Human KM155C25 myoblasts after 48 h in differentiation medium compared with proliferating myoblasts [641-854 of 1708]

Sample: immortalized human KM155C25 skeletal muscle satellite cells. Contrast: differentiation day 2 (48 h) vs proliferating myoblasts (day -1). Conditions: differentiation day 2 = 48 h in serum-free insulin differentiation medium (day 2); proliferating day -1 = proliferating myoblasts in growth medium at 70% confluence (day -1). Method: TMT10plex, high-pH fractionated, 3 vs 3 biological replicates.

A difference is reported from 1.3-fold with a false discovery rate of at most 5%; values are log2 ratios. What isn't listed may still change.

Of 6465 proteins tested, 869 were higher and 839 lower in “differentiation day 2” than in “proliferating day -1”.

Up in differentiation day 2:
gene,accession,name,log2 fold change,consistent replicates
HSPB1,P04792,Heat shock protein beta-1,+0.7,3/3
BCL7A,Q4VC05,B-cell CLL/lymphoma 7 protein family member A,+0.7,3/3
DES,P17661,Desmin,+0.7,3/3
MEF2D,Q14814,Myocyte-specific enhancer factor 2D,+0.7,3/3
SPG21,Q9NZD8,Maspardin,+0.7,3/3
MYH7,P12883,Myosin-7,+0.7,3/3
HMGN5,P82970,High mobility group nucleosome-binding domain-containing protein 5,+0.7,3/3
CCNY,Q8ND76,Cyclin-Y,+0.7,3/3
HEXA,P06865,Beta-hexosaminidase subunit alpha,+0.7,3/3
ABLIM1,O14639,Actin-binding LIM protein 1,+0.7,3/3
NLRX1,Q86UT6,NLR family member X1,+0.7,3/3
PROB1,E7EW31,Proline-rich basic protein 1,+0.7,3/3
EHBP1L1,Q8N3D4,EH domain-binding protein 1-like protein 1,+0.7,3/3
AJUBA,Q96IF1,LIM domain-containing protein ajuba,+0.7,3/3
TP53I11,O14683,Tumor protein p53-inducible protein 11,+0.7,3/3
NIPSNAP2,O75323,Protein NipSnap homolog 2,+0.7,3/3
DOK3,Q7L591,Docking protein 3,+0.7,3/3
GNS,P15586,N-acetylglucosamine-6-sulfatase,+0.7,3/3
ISG15,P05161,Ubiquitin-like protein ISG15,+0.7,3/3
OTUD3,Q5T2D3,OTU domain-containing protein 3,+0.7,3/3
RBMXL1,Q96E39,"RNA binding motif protein, X-linked-like-1",+0.7,3/3
EPDR1,Q9UM22,Mammalian ependymin-related protein 1,+0.7,3/3
THSD1,Q9NS62,Thrombospondin type-1 domain-containing protein 1,+0.7,3/3
SYNC,Q9H7C4,Syncoilin,+0.7,3/3
NR3C1,P04150,Glucocorticoid receptor,+0.6,3/3
STON2,Q8WXE9,Stonin-2,+0.6,3/3
HSD17B8,Q92506,(3R)-3-hydroxyacyl-CoA dehydrogenase,+0.6,3/3
TEX2,Q8IWB9,Testis-expressed protein 2,+0.6,3/3
MCU,Q8NE86,"Calcium uniporter protein, mitochondrial",+0.6,3/3
MPP7,Q5T2T1,MAGUK p55 subfamily member 7,+0.6,3/3
DGAT1,O75907,Diacylglycerol O-acyltransferase 1,+0.6,3/3
SELENBP1,Q13228,Methanethiol oxidase,+0.6,3/3
PYGL,P06737,"Glycogen phosphorylase, liver form",+0.6,3/3
GLA,P06280,Alpha-galactosidase A,+0.6,3/3
DTNA,Q9Y4J8,Dystrobrevin alpha,+0.6,3/3
MYOT,Q9UBF9,Myotilin,+0.6,3/3
INPPL1,O15357,"Phosphatidylinositol 3,4,5-trisphosphate 5-phosphatase 2",+0.6,3/3
PLAAT3,P53816,Phospholipase A and acyltransferase 3,+0.6,3/3
HSPB8,Q9UJY1,Heat shock protein beta-8,+0.6,3/3
TSPAN9,O75954,Tetraspanin-9,+0.6,3/3
IFI16,Q16666,Gamma-interferon-inducible protein 16,+0.6,3/3
CCDC127,Q96BQ5,Coiled-coil domain-containing protein 127,+0.6,3/3
MTFR1L,Q9H019,Mitochondrial fission regulator 1-like,+0.6,3/3
GLB1,P16278,Beta-galactosidase,+0.6,3/3
HIBADH,P31937,"3-hydroxyisobutyrate dehydrogenase, mitochondrial",+0.6,3/3
ARL15,Q9NXU5,ADP-ribosylation factor-like protein 15,+0.6,3/3
GSTM2,P28161,Glutathione S-transferase Mu 2,+0.6,3/3
ETFDH,Q16134,"Electron transfer flavoprotein-ubiquinone oxidoreductase, mitochondrial",+0.6,3/3
AHRR,A9YTQ3,Aryl hydrocarbon receptor repressor,+0.6,3/3
BCKDHA,P12694,"2-oxoisovalerate dehydrogenase subunit alpha, mitochondrial",+0.6,3/3
COA7,Q96BR5,Cytochrome c oxidase assembly factor 7,+0.6,3/3
MLIP,Q5VWP3,Muscular LMNA-interacting protein,+0.6,3/3
FYCO1,Q9BQS8,FYVE and coiled-coil domain-containing protein 1,+0.6,3/3
HNRNPH2,P55795,Heterogeneous nuclear ribonucleoprotein H2,+0.6,3/3
AMPD3,Q01432,AMP deaminase 3,+0.6,3/3
SLC12A2,P55011,Solute carrier family 12 member 2,+0.6,3/3
THYN1,Q9P016,Thymocyte nuclear protein 1,+0.6,3/3
CNP,P09543,"2',3'-cyclic-nucleotide 3'-phosphodiesterase",+0.6,3/3
DAB2IP,Q5VWQ8,Disabled homolog 2-interacting protein,+0.6,3/3
LGALS3BP,Q08380,Galectin-3-binding protein,+0.6,3/3
IVD,P26440,"Isovaleryl-CoA dehydrogenase, mitochondrial",+0.6,3/3
HLA-B,P01889,"HLA class I histocompatibility antigen, B alpha chain",+0.6,3/3
TMEM205,Q6UW68,Transmembrane protein 205,+0.6,3/3
ABCD1,P33897,ATP-binding cassette sub-family D member 1,+0.6,3/3
PTPRS,Q13332,Receptor-type tyrosine-protein phosphatase S,+0.6,3/3
DIABLO,Q9NR28,Diablo IAP-binding mitochondrial protein,+0.6,3/3
CES2,O00748,Cocaine esterase,+0.6,3/3
CFL2,Q9Y281,Cofilin-2,+0.6,3/3
COQ5,Q5HYK3,"2-methoxy-6-polyprenyl-1,4-benzoquinol methylase, mitochondrial",+0.6,3/3
SERPINF1,P36955,Pigment epithelium-derived factor,+0.6,3/3
ZNF512B,Q96KM6,Zinc finger protein 512B,+0.6,3/3
PJA2,O43164,E3 ubiquitin-protein ligase Praja-2,+0.6,3/3
CLCN7,P51798,H(+)/Cl(-) exchange transporter 7,+0.6,3/3
THEM6,Q8WUY1,Protein THEM6,+0.6,3/3
MYBPC2,Q14324,"Myosin-binding protein C, fast-type",+0.6,3/3
NDUFV3,P56181,"NADH dehydrogenase [ubiquinone] flavoprotein 3, mitochondrial",+0.6,3/3
CRIP1,P50238,Cysteine-rich protein 1,+0.6,3/3
SGSH,P51688,N-sulphoglucosamine sulphohydrolase,+0.6,3/3
NECTIN1,Q15223,Nectin-1,+0.6,3/3
PARS2,Q7L3T8,"Probable proline--tRNA ligase, mitochondrial",+0.6,3/3
WRNIP1,Q96S55,ATPase WRNIP1,+0.6,3/3
MLLT3,P42568,Protein AF-9,+0.6,3/3
PRUNE1,Q86TP1,Exopolyphosphatase PRUNE1,+0.6,3/3
HAGH,Q16775,"Hydroxyacylglutathione hydrolase, mitochondrial",+0.6,3/3
TERF1,P54274,Telomeric repeat-binding factor 1,+0.6,3/3
ABLIM2,Q6H8Q1,Actin-binding LIM protein 2,+0.6,3/3
NDUFB3,O43676,NADH dehydrogenase [ubiquinone] 1 beta subcomplex subunit 3,+0.6,3/3
NAGLU,P54802,Alpha-N-acetylglucosaminidase,+0.6,3/3
SGCA,Q16586,Alpha-sarcoglycan,+0.6,3/3
SLC6A6,P31641,Sodium- and chloride-dependent taurine transporter,+0.6,3/3
CCND3,P30281,G1/S-specific cyclin-D3,+0.6,3/3
TKFC,Q3LXA3,Triokinase/FMN cyclase,+0.6,3/3
CPQ,Q9Y646,Carboxypeptidase Q,+0.6,3/3
SLC27A1,Q6PCB7,Long-chain fatty acid transport protein 1,+0.6,3/3
CRBN,Q96SW2,Protein cereblon,+0.6,3/3
JSRP1,Q96MG2,Junctional sarcoplasmic reticulum protein 1,+0.6,3/3
KHDRBS3,O75525,"KH domain-containing, RNA-binding, signal transduction-associated protein 3",+0.6,3/3
AK1,P00568,Adenylate kinase isoenzyme 1,+0.6,3/3
RUNX1,Q01196,Runt-related transcription factor 1,+0.6,3/3
HS1BP3,Q53T59,HCLS1-binding protein 3,+0.6,3/3
DUSP28,Q4G0W2,Dual specificity phosphatase 28,+0.6,3/3
ACAD8,Q9UKU7,"Isobutyryl-CoA dehydrogenase, mitochondrial",+0.6,3/3
HLA-A,P04439,"HLA class I histocompatibility antigen, A alpha chain",+0.6,3/3
TCEA2,Q15560,Transcription elongation factor A protein 2,+0.6,3/3
MYPN,Q86TC9,Myopalladin,+0.6,3/3
SLC25A46,Q96AG3,Mitochondrial outer membrane protein SLC25A46,+0.6,3/3
HDHD5,Q9BXW7,Haloacid dehalogenase-like hydrolase domain-containing 5,+0.6,3/3

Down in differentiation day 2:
symbol,accession,name,log2 fold change,consistent replicates
REXO2,Q9Y3B8,"Oligoribonuclease, mitochondrial",-0.6,3/3
TGFB2,P61812,Transforming growth factor beta-2 proprotein,-0.6,3/3
NUP50,Q9UKX7,Nuclear pore complex protein Nup50,-0.6,3/3
TRIM32,Q13049,E3 ubiquitin-protein ligase TRIM32,-0.6,3/3
CHST3,Q7LGC8,Carbohydrate sulfotransferase 3,-0.6,3/3
DCTPP1,Q9H773,dCTP pyrophosphatase 1,-0.6,3/3
GPX8,Q8TED1,Probable glutathione peroxidase 8,-0.6,3/3
FAM177A1,Q8N128,Protein FAM177A1,-0.6,3/3
GPR176,Q14439,G-protein coupled receptor 176,-0.6,3/3
CYTH3,O43739,Cytohesin-3,-0.6,3/3
PALM2AKAP2,Q9Y2D5,PALM2-AKAP2 fusion protein,-0.6,3/3
CAP1,Q01518,Adenylyl cyclase-associated protein 1,-0.6,3/3
RPS23,P62266,Small ribosomal subunit protein uS12,-0.6,3/3
FAM3C,Q92520,Protein FAM3C,-0.6,3/3
NLRP10,Q86W26,"NACHT, LRR and PYD domains-containing protein 10",-0.6,3/3
NRGN,Q92686,Neurogranin,-0.6,3/3
RPS15,P62841,Small ribosomal subunit protein uS19,-0.6,3/3
CHD9,Q3L8U1,Chromodomain-helicase-DNA-binding protein 9,-0.6,3/3
RPS16,P62249,Small ribosomal subunit protein uS9,-0.6,3/3
ASNS,P08243,Asparagine synthetase [glutamine-hydrolyzing],-0.6,3/3
PSMB10,P40306,Proteasome subunit beta type-10,-0.6,3/3
SS18,Q15532,Protein SSXT,-0.6,3/3
OSBP2,Q969R2,Oxysterol-binding protein 2,-0.6,3/3
CORO1A,P31146,Coronin-1A,-0.6,3/3
MAPKAPK3,Q16644,MAP kinase-activated protein kinase 3,-0.6,3/3
CTSV,O60911,Cathepsin L2,-0.6,3/3
FLNB,O75369,Filamin-B,-0.6,3/3
CTPS1,P17812,CTP synthase 1,-0.6,3/3
EPG5,Q9HCE0,Ectopic P granules protein 5 homolog,-0.6,3/3
PXK,Q7Z7A4,PX domain-containing protein kinase-like protein,-0.6,3/3
APBB2,Q92870,Amyloid beta precursor protein binding family B member 2,-0.6,3/3
PLOD1,Q02809,"Procollagen-lysine,2-oxoglutarate 5-dioxygenase 1",-0.6,3/3
FOSL2,P15408,Fos-related antigen 2,-0.6,3/3
RNF34,Q969K3,E3 ubiquitin-protein ligase RNF34,-0.6,3/3
PRKCI,P41743,Protein kinase C iota type,-0.6,3/3
GPATCH4,Q5T3I0,G patch domain-containing protein 4,-0.6,3/3
CYP51A1,Q16850,Lanosterol 14-alpha demethylase,-0.6,3/3
MSH6,P52701,DNA mismatch repair protein Msh6,-0.6,3/3
SMARCC1,Q92922,SWI/SNF complex subunit SMARCC1,-0.6,3/3
SUZ12,Q15022,Polycomb protein SUZ12,-0.6,3/3
TNS3,Q68CZ2,Tensin-3,-0.6,3/3
RPL37A,P61513,Large ribosomal subunit protein eL43,-0.6,3/3
TAGLN2,P37802,Transgelin-2,-0.6,3/3
TMPO,P42166,"Lamina-associated polypeptide 2, isoform alpha",-0.6,3/3
POGLUT3,Q7Z4H8,Protein O-glucosyltransferase 3,-0.6,3/3
RUNX2,Q13950,Runt-related transcription factor 2,-0.6,3/3
DAP,P51397,Death-associated protein 1,-0.6,3/3
GAS6,Q14393,Growth arrest-specific protein 6,-0.6,3/3
PRKCD,Q05655,Protein kinase C delta type,-0.6,3/3
PNP,P00491,Purine nucleoside phosphorylase,-0.6,3/3
SPATS2,Q86XZ4,Spermatogenesis-associated serine-rich protein 2,-0.6,3/3
ATP13A2,Q9NQ11,Polyamine-transporting ATPase 13A2,-0.6,3/3
EGFR,P00533,Epidermal growth factor receptor,-0.6,3/3
ARHGAP22,Q7Z5H3,Rho GTPase-activating protein 22,-0.6,3/3
GLTP,Q9NZD2,Glycolipid transfer protein,-0.6,3/3
NCEH1,Q6PIU2,Neutral cholesterol ester hydrolase 1,-0.6,3/3
KIFBP,Q96EK5,KIF-binding protein,-0.6,3/3
HAUS7,Q99871,HAUS augmin-like complex subunit 7,-0.6,3/3
WLS,Q5T9L3,Protein wntless homolog,-0.6,3/3
EPHA2,P29317,Ephrin type-A receptor 2,-0.6,3/3
ANKRD13A,Q8IZ07,Ankyrin repeat domain-containing protein 13A,-0.6,3/3
VRK2,Q86Y07,Serine/threonine-protein kinase VRK2,-0.6,3/3
MSH2,P43246,DNA mismatch repair protein Msh2,-0.6,3/3
MAP2K1,Q02750,Dual specificity mitogen-activated protein kinase kinase 1,-0.6,3/3
PLOD3,O60568,Multifunctional procollagen lysine hydroxylase and glycosyltransferase LH3,-0.6,3/3
RPL36A,P83881,Large ribosomal subunit protein eL42,-0.6,3/3
STOM,P27105,Stomatin,-0.6,3/3
DIAPH1,O60610,Protein diaphanous homolog 1,-0.6,3/3
HAUS6,Q7Z4H7,HAUS augmin-like complex subunit 6,-0.6,3/3
P3H3,Q8IVL6,Prolyl 3-hydroxylase 3,-0.6,3/3
TGM2,P21980,Protein-glutamine gamma-glutamyltransferase 2,-0.6,3/3
AK5,Q9Y6K8,Adenylate kinase isoenzyme 5,-0.6,3/3
TRIR,Q9BQ61,Telomerase RNA component interacting RNase,-0.6,3/3
WDR41,Q9HAD4,WD repeat-containing protein 41,-0.6,3/3
PHC2,Q8IXK0,Polyhomeotic-like protein 2,-0.6,3/3
SPECC1L,Q69YQ0,Cytospin-A,-0.6,3/3
ARL6IP1,Q15041,ADP-ribosylation factor-like protein 6-interacting protein 1,-0.6,3/3
SPTLC3,Q9NUV7,Serine palmitoyltransferase 3,-0.6,3/3
CSRP1,P21291,Cysteine and glycine-rich protein 1,-0.6,3/3
RABGAP1L,Q5R372,Rab GTPase-activating protein 1-like,-0.6,3/3
YBX1,P67809,Y-box-binding protein 1,-0.6,3/3
RFC5,P40937,Replication factor C subunit 5,-0.6,3/3
ADAMTSL1,Q8N6G6,ADAMTS-like protein 1,-0.6,3/3
ACLY,P53396,ATP-citrate synthase,-0.6,3/3
TDP1,Q9NUW8,Tyrosyl-DNA phosphodiesterase 1,-0.6,3/3
CD44,P16070,CD44 antigen,-0.6,3/3
TLE1,Q04724,Transducin-like enhancer protein 1,-0.6,3/3
RFC2,P35250,Replication factor C subunit 2,-0.6,3/3
JCAD,Q9P266,Junctional cadherin 5-associated protein,-0.6,3/3
PCNA,P12004,Proliferating cell nuclear antigen,-0.6,3/3
GNG11,P61952,Guanine nucleotide-binding protein G(I)/G(S)/G(O) subunit gamma-11,-0.6,3/3
PAM,P19021,Peptidyl-glycine alpha-amidating monooxygenase,-0.6,3/3
QSER1,Q2KHR3,Glutamine and serine-rich protein 1,-0.6,3/3
ADGRE5,P48960,Adhesion G protein-coupled receptor E5,-0.6,3/3
ERI1,Q8IV48,3'-5' exoribonuclease 1,-0.6,3/3
PMM1,Q92871,Phosphomannomutase 1,-0.6,3/3
PTAR1,Q7Z6K3,Protein prenyltransferase alpha subunit repeat-containing protein 1,-0.6,3/3
SEC61A1,P61619,Protein transport protein Sec61 subunit alpha isoform 1,-0.6,3/3
RFLNA,Q6ZTI6,Refilin-A,-0.6,3/3
NAA10,P41227,N-alpha-acetyltransferase 10,-0.6,3/3
PROCR,Q9UNN8,Endothelial protein C receptor,-0.6,3/3
ARF4,P18085,ADP-ribosylation factor 4,-0.6,3/3
FADS1,O60427,Acyl-CoA (8-3)-desaturase,-0.6,3/3
MYDGF,Q969H8,Myeloid-derived growth factor,-0.6,3/3
DNMBP,Q6XZF7,Dynamin-binding protein,-0.6,3/3
ITGA10,O75578,Integrin alpha-10,-0.6,3/3
CNN3,Q15417,Calponin-3,-0.6,3/3